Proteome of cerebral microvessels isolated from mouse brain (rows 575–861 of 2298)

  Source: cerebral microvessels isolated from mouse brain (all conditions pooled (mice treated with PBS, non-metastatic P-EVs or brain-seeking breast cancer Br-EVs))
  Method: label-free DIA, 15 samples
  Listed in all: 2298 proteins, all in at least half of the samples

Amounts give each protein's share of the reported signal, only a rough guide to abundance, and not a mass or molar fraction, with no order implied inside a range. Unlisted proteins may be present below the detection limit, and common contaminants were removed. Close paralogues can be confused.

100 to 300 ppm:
Aaas (Aladin); Acadm (Medium-chain specific acyl-CoA dehydrogenase, mitochondrial); Ahdc1 (Transcription factor Gibbin); Aifm1 (Apoptosis-inducing factor 1, mitochondrial); Arl8b (ADP-ribosylation factor-like protein 8B); Asah1 (Acid ceramidase); Atp13a1 (Endoplasmic reticulum transmembrane helix translocase); Atp2b2 (Plasma membrane calcium-transporting ATPase 2); Atp2b4 (Plasma membrane calcium-transporting ATPase 4); Atp5pb (ATP synthase peripheral stalk subunit b, mitochondrial); Atp5pf (ATP synthase peripheral stalk subunit F6, mitochondrial); Atp5po (ATP synthase peripheral stalk subunit OSCP, mitochondrial); Atp8a1 (Phospholipid-transporting ATPase IA); Atpaf1 (ATP synthase mitochondrial F1 complex assembly factor 1); Bmpr2 (Bone morphogenetic protein receptor type-2); Bud31 (Protein BUD31 homolog); C4b (Complement C4-B).
Cavin2 (Caveolae-associated protein 2); Cd34 (Hematopoietic progenitor cell antigen CD34); Cd93 (Complement component C1q receptor); Ckmt1 (Creatine kinase U-type, mitochondrial); Col6a3 (Collagen, type VI, alpha 3); Copa (Coatomer subunit alpha); Cycs (Cytochrome c, somatic); Dad1 (Dolichyl-diphosphooligosaccharide--protein glycosyltransferase subunit DAD1); Dhx15 (ATP-dependent RNA helicase DHX15); Gdi2 (Rab GDP dissociation inhibitor beta); Gls (Glutaminase kidney isoform, mitochondrial); Gnas (Guanine nucleotide-binding protein G(s) subunit alpha isoforms short); Gpr37l1 (G-protein coupled receptor 37-like 1); Hdac2 (Histone deacetylase 2); Hm13 (Signal peptide peptidase); Hyou1 (Hypoxia up-regulated protein 1); Itga2b (Integrin alpha-IIb).
Jcad (Junctional cadherin 5-associated protein); Kctd12 (BTB/POZ domain-containing protein KCTD12); Ktn1 (Kinectin); Limch1 (LIM and calponin homology domains-containing protein 1); Lrp1 (Prolow-density lipoprotein receptor-related protein 1); Mmrn2 (Multimerin-2); Napb (Beta-soluble NSF attachment protein); Ndrg2 (Protein NDRG2); Ndufa10 (NADH dehydrogenase [ubiquinone] 1 alpha subcomplex subunit 10, mitochondrial); Ndufa9 (NADH dehydrogenase [ubiquinone] 1 alpha subcomplex subunit 9, mitochondrial); Ndufs2 (NADH dehydrogenase [ubiquinone] iron-sulfur protein 2, mitochondrial); Nme2 (Nucleoside diphosphate kinase B); Nolc1 (Nucleolar and coiled-body phosphoprotein 1); Nup155 (Nuclear pore complex protein Nup155); Nup160 (Nuclear pore complex protein Nup160); Pcca (Propionyl-CoA carboxylase alpha chain, mitochondrial); Pccb (Propionyl-CoA carboxylase beta chain, mitochondrial).
Pdia6 (Protein disulfide-isomerase A6); Pebp1 (Phosphatidylethanolamine-binding protein 1); Pgk1 (Phosphoglycerate kinase 1); Prp4k (Serine/threonine-protein kinase PRP4 homolog); Prpf38a (Pre-mRNA-splicing factor 38A); Prpf40a (Pre-mRNA-processing factor 40 homolog A); Psma3 (Proteasome subunit alpha type-3); Psmc5 (26S proteasome regulatory subunit 8); Rab14 (Ras-related protein Rab-14); Rack1 (Small ribosomal subunit protein RACK1); Ralb (Ras-related protein Ral-B); Rbm39 (RNA-binding protein 39); Rcn2 (Reticulocalbin-2); Reep5 (Receptor expression-enhancing protein 5); Rpl18a (Large ribosomal subunit protein eL20); Rras2 (Ras-related protein R-Ras2); Scamp1 (Secretory carrier-associated membrane protein 1).
Sec22b (Vesicle-trafficking protein SEC22b); Septin11 (Septin-11); Septin3 (Neuronal-specific septin-3); Septin5 (Septin-5); Serpina1b (Alpha-1-antitrypsin 1-2); Sirpa (Tyrosine-protein phosphatase non-receptor type substrate 1); Slc1a4 (Neutral amino acid transporter A); Slc25a24 (Mitochondrial adenyl nucleotide antiporter SLC25A24); Slc44a2 (Choline transporter-like protein 2); Smarca5 (SWI/SNF-related matrix-associated actin-dependent regulator of chromatin subfamily A member 5); Sntb1 (Beta-1-syntrophin); Tcp1 (T-complex protein 1 subunit alpha); Timm44 (Mitochondrial import inner membrane translocase subunit TIM44); Tmem30a (Cell cycle control protein 50A); Tnr (Tenascin-R); Txn (Thioredoxin); Txndc5 (Thioredoxin domain-containing protein 5).
U2af1 (Splicing factor U2AF 35 kDa subunit); Uqcrfs1 (Cytochrome b-c1 complex subunit Rieske, mitochondrial); Uqcrh (Cytochrome b-c1 complex subunit 6, mitochondrial); Yes1 (Tyrosine-protein kinase Yes).

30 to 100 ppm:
Abat (4-aminobutyrate aminotransferase, mitochondrial); Abhd12 (Lysophosphatidylserine lipase ABHD12); Acox1 (Peroxisomal acyl-coenzyme A oxidase 1); Acsl1 (Long-chain-fatty-acid--CoA ligase 1); Acsl3 (Fatty acid CoA ligase Acsl3); Acsl6 (Long-chain-fatty-acid--CoA ligase 6); Add1 (Alpha-adducin); Add3 (Gamma-adducin); Ahcy (Adenosylhomocysteinase); Ahsg (Alpha-2-HS-glycoprotein); Alad (Delta-aminolevulinic acid dehydratase); Aldh6a1 (Methylmalonate-semialdehyde/malonate-semialdehyde dehydrogenase [acylating], mitochondrial); Aldoa (Fructose-bisphosphate aldolase A); Alpl (Alkaline phosphatase, tissue-nonspecific isozyme); Ank2 (Ankyrin-2); Ano10 (Anoctamin-10); Anxa4 (Annexin A4); Ap1b1 (AP-1 complex subunit beta-1); Arhgap17 (Rho GTPase-activating protein 17); Arhgef7 (Rho guanine nucleotide exchange factor 7); Arl6ip5 (PRA1 family protein 3); Arpc2 (Actin-related protein 2/3 complex subunit 2); Asph (Aspartyl/asparaginyl beta-hydroxylase); Atp2a3 (Sarcoplasmic/endoplasmic reticulum calcium ATPase 3); Bag5 (BAG family molecular chaperone regulator 5); Bcap31 (B-cell receptor-associated protein 31); Bgn (Biglycan); Bin1 (Myc box-dependent-interacting protein 1); C1qbp (Complement component 1 Q subcomponent-binding protein, mitochondrial).
Calm3 (Calmodulin-3); Camk2b (Calcium/calmodulin-dependent protein kinase type II subunit beta); Camk2d (Calcium/calmodulin-dependent protein kinase type II subunit delta); Camkv (CaM kinase-like vesicle-associated protein); Cand1 (Cullin-associated NEDD8-dissociated protein 1); Capn2 (Calpain-2 catalytic subunit); Cavin3 (Caveolae-associated protein 3); Cbx1 (Chromobox protein homolog 1); Cct5 (T-complex protein 1 subunit epsilon); Cdc5l (Cell division cycle 5-like protein); Cdh5 (Cadherin-5); Cdk5 (Cyclin-dependent kinase 5); Cds2 (Phosphatidate cytidylyltransferase 2); Cherp (Calcium homeostasis endoplasmic reticulum protein); Clic4 (Chloride intracellular channel protein 4); Cnksr3 (Connector enhancer of kinase suppressor of ras 3); Cntnap1 (Contactin-associated protein 1); Coro1b (Coronin-1B); Cr1l (Complement component receptor 1-like protein); Creld1 (Protein disulfide isomerase Creld1); Crocc (Rootletin); Ctsd (Cathepsin D); Cyfip1 (Cytoplasmic FMR1-interacting protein 1); Dbt (Lipoamide acyltransferase component of branched-chain alpha-keto acid dehydrogenase complex, mitochondrial); Dctn2 (Dynactin subunit 2); Ddah1 (N(G),N(G)-dimethylarginine dimethylaminohydrolase 1); Decr1 (2,4-dienoyl-CoA reductase [(3E)-enoyl-CoA-producing], mitochondrial); Des (Desmin); Dgkb (Diacylglycerol kinase beta).
Dlg1 (Disks large homolog 1); Dnm3 (Dynamin-3); Dynlrb1 (Dynein light chain roadblock-type 1); Echs1 (Enoyl-CoA hydratase, mitochondrial); Eef2 (Elongation factor 2); Eif3b (Eukaryotic translation initiation factor 3 subunit B); Eif3m (Eukaryotic translation initiation factor 3 subunit M); Eif4a1 (Eukaryotic initiation factor 4A-I); Elavl1 (ELAV-like protein 1); Emc1 (ER membrane protein complex subunit 1); Eogt (EGF domain-specific O-linked N-acetylglucosamine transferase); Epb41 (Protein 4.1); Epb41l3 (Band 4.1-like protein 3); Erlec1 (Endoplasmic reticulum lectin 1); Ermp1 (Endoplasmic reticulum metallopeptidase 1); Erp29 (Endoplasmic reticulum resident protein 29); F13a1 (Coagulation factor XIII A chain); Fbln1 (Fibulin-1); Flot1 (Flotillin-1); Fmo1 (Flavin-containing monooxygenase 1); Ggt5 (Glutathione hydrolase 5 proenzyme); Git1 (ARF GTPase-activating protein GIT1); Gnao1 (Guanine nucleotide-binding protein G(o) subunit alpha); Grpel1 (GrpE protein homolog 1, mitochondrial); Gsr (Glutathione reductase, mitochondrial); Gsta4 (Glutathione S-transferase A4); Gstm2 (Glutathione S-transferase Mu 2); Hebp1 (Heme-binding protein 1); Hnrnpf (Heterogeneous nuclear ribonucleoprotein F).
Hnrnpm (Heterogeneous nuclear ribonucleoprotein M); Hpcal1 (Hippocalcin-like protein 1); Hsd17b12 (Very-long-chain 3-oxoacyl-CoA reductase); Hsd17b4 (Peroxisomal multifunctional enzyme type 2); Ik (Protein Red); Iqgap1 (Ras GTPase-activating-like protein IQGAP1); Itga7 (Integrin alpha-7); Itih2 (Inter-alpha-trypsin inhibitor heavy chain H2); Itih5 (Inter-alpha-trypsin inhibitor heavy chain H5); Itpr3 (Inositol 1,4,5-trisphosphate-gated calcium channel ITPR3); Kank2 (KN motif and ankyrin repeat domain-containing protein 2); Khdrbs1 (KH domain-containing, RNA-binding, signal transduction-associated protein 1); Kpna4 (Importin subunit alpha-3); Lama3 (Laminin subunit alpha-3); Lamp1 (Lysosome-associated membrane glycoprotein 1); Letm1 (Mitochondrial proton/calcium exchanger protein); Lonp1 (Lon protease homolog, mitochondrial); Lrrc59 (Leucine-rich repeat-containing protein 59); Lrrc8c (Volume-regulated anion channel subunit LRRC8C); Lsm4 (U6 snRNA-associated Sm-like protein LSm4); M6pr (Cation-dependent mannose-6-phosphate receptor); Mcu (Calcium uniporter protein, mitochondrial); Mia3 (Transport and Golgi organization protein 1 homolog); Mtch2 (Mitochondrial carrier homolog 2); Mtdh (Protein LYRIC); Myo6 (Unconventional myosin-VI); Myof (Myoferlin); Napg (Gamma-soluble NSF attachment protein); Nat10 (RNA cytidine acetyltransferase).
Ndufb4 (NADH dehydrogenase [ubiquinone] 1 beta subcomplex subunit 4); Ndufs4 (NADH dehydrogenase [ubiquinone] iron-sulfur protein 4, mitochondrial); Nucb1 (Nucleobindin-1); Nup93 (Nuclear pore complex protein Nup93); Oat (Ornithine aminotransferase, mitochondrial); Pacsin1 (Protein kinase C and casein kinase substrate in neurons protein 1); Paqr5 (Membrane progestin receptor gamma); Pbxip1 (Pre-B-cell leukemia transcription factor-interacting protein 1); Pcbp2 (Poly(rC)-binding protein 2); Pdcd6 (Programmed cell death protein 6); Pde2a (cGMP-dependent 3',5'-cyclic phosphodiesterase); Pdlim1 (PDZ and LIM domain protein 1); Pfkl (ATP-dependent 6-phosphofructokinase, liver type); Pfn1 (Profilin-1); Pls3 (Plastin-3); Plxnb2 (Plexin-B2); Ppa2 (Inorganic pyrophosphatase 2, mitochondrial); Ppp2cb/Ppp2ca (Serine/threonine-protein phosphatase 2A catalytic subunit beta isoform); Prps1 (Ribose-phosphate pyrophosphokinase 1); Psmb2 (Proteasome subunit beta type-2); Psmd6 (26S proteasome non-ATPase regulatory subunit 6); Psmd7 (26S proteasome non-ATPase regulatory subunit 7); Puf60 (Poly(U)-binding-splicing factor PUF60); Rab1a (Ras-related protein Rab-1A); Rab21 (Ras-related protein Rab-21); Rab2a (Ras-related protein Rab-2A); Rab35 (Ras-related protein Rab-35); Rab3c (Ras-related protein Rab-3C); Rab5b (Ras-related protein Rab-5B).
Rai14 (Ankycorbin); Rap1gds1 (Rap1 GTPase-GDP dissociation stimulator 1); Rbm17 (Splicing factor 45); Rcc1 (Regulator of chromosome condensation); Rgs7bp (Regulator of G-protein signaling 7-binding protein); Rpl10l/Rpl10 (Large ribosomal subunit protein uL16-like); Rpl17 (Large ribosomal subunit protein uL22); Rpl30 (Large ribosomal subunit protein eL30); Rps12 (Small ribosomal subunit protein eS12); Rps13 (Small ribosomal subunit protein uS15); Rps16 (Small ribosomal subunit protein uS9); Rps17 (Small ribosomal subunit protein eS17); Rps25 (Small ribosomal subunit protein eS25); S100a13 (Protein S100-A13); Selenop (Selenoprotein P); Septin4 (Septin-4); Serpina3k (Serine protease inhibitor A3K); Sf3b6 (Splicing factor 3B subunit 6); Sin3a (Paired amphipathic helix protein Sin3a); Slc6a20b/Slc6a20a (Sodium- and chloride-dependent transporter XTRP3B); Sltm (SAFB-like transcription modulator); Smarcc2 (SWI/SNF complex subunit SMARCC2); Smchd1 (Structural maintenance of chromosomes flexible hinge domain-containing protein 1); Snrpd1 (Small nuclear ribonucleoprotein Sm D1); Sorbs3 (Vinexin); Sparc (SPARC); Srrt (Serrate RNA effector molecule homolog); Srsf10 (Serine/arginine-rich splicing factor 10); Stip1 (Stress-induced-phosphoprotein 1).
Sts (Steryl-sulfatase); Stt3a (Dolichyl-diphosphooligosaccharide--protein glycosyltransferase subunit STT3A); Stx12 (Syntaxin-12); Stx1a (Syntaxin-1A); Stx4 (Syntaxin-4); Sucla2 (Succinate--CoA ligase [ADP-forming] subunit beta, mitochondrial); Syn2 (Synapsin-2); Syne1 (Nesprin-1); Tagln3 (Transgelin-3); Tgfb1i1 (Transforming growth factor beta-1-induced transcript 1 protein); Thrap3 (Thyroid hormone receptor-associated protein 3); Tjp2 (Tight junction protein 2); Tmx3 (Protein disulfide-isomerase TMX3); Tra2a (Transformer-2 protein homolog alpha); Trim28 (Transcription intermediary factor 1-beta); Tufm (Elongation factor Tu, mitochondrial); Uggt1 (UDP-glucose:glycoprotein glucosyltransferase 1); Vps35 (Vacuolar protein sorting-associated protein 35); Wdr1 (WD repeat-containing protein 1); Xab2 (Pre-mRNA-splicing factor SYF1); Xpo1 (Exportin-1); Ylpm1 (YLP motif-containing protein 1); Ywhag (14-3-3 protein gamma); Znf366 (Zinc finger protein 366).